== GCLC – Glutamate--cysteine ligase, Macaca mulatta [F7EZ43] ==

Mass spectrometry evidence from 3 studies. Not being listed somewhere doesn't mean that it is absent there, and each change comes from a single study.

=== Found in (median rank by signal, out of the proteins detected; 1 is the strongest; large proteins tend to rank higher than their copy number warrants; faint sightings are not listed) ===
  adrenal gland — rank 1000 of 7100 (1 study)
  liver — rank 990 of 4900 (1 study)
  thyroid gland — rank 1100 of 5000 (1 study)
  cecum — rank 1700 of 6500 (1 study)
  kidney — rank 1600 of 5900 (1 study)
  dorsolateral prefrontal cortex — rank 700 of 1100 (1 study)
  supramarginal gyrus — rank 1700 of 6200 (1 study)
  fallopian tube — rank 1700 of 6400 (1 study)
  seminal plasma — rank 940 of 1600 (1 study)
  hypothalamus — rank 1800 of 6100 (1 study)
  hippocampus — rank 1800 of 5800 (1 study)
  skin of back — rank 1700 of 5300 (1 study)
  stomach — rank 2000 of 6600 (1 study)
  superior temporal gyrus — rank 2000 of 6000 (1 study)
  duodenum — rank 2100 of 5900 (1 study)
  frontal pole — rank 2200 of 6000 (1 study)
  spleen — rank 2200 of 6400 (1 study)
  ileocecum — rank 2200 of 5300 (1 study)
  pancreas — rank 2300 of 5300 (1 study)
  femoral artery — rank 2000 of 3500 (1 study)
  carotid artery — rank 2400 of 4500 (1 study)
  ovary — rank 2500 of 4400 (1 study)
  pituitary gland — rank 3300 of 7200 (1 study)
  femoral vein — rank 2300 of 3300 (1 study)
  lung — rank 3300 of 6200 (1 study)
  thymus — rank 3500 of 6800 (1 study)
  aortic arch — rank 3000 of 4800 (1 study)
  uterus — rank 3400 of 4800 (1 study)